motB, Chemotaxis protein MotB, Pseudomonas aeruginosa

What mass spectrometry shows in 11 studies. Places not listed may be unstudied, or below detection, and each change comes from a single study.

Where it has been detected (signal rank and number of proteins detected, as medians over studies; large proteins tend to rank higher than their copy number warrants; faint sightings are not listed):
- cultured cells | rank 1600 of 2900 (10 studies, middle half 1200 to 1800)
- cultured cells (Pseudomonas aeruginosa with Pseudomonas phage phiKZ) | rank 1800 of 3300 (1 study)
- intracellular in epithelial cells (Pseudomonas aeruginosa with Homo sapiens) | rank 2800 of 4200 (1 study)

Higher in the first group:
- SsoPox W263I lactonase vs inactive SsoPox 5A8, in Pseudomonas aeruginosa PA14 cultures: 11× (n=4)
- SsoPox W263I plus GcL lactonases vs inactive SsoPox 5A8, in Pseudomonas aeruginosa PA14 cultures: 8× (n=4)
- carbenicillin (4 h) vs untreated 4 h control, in Pseudomonas aeruginosa clinical isolate LESB58 grown in cation-adjusted Mueller-Hinton broth: 2× (n=4)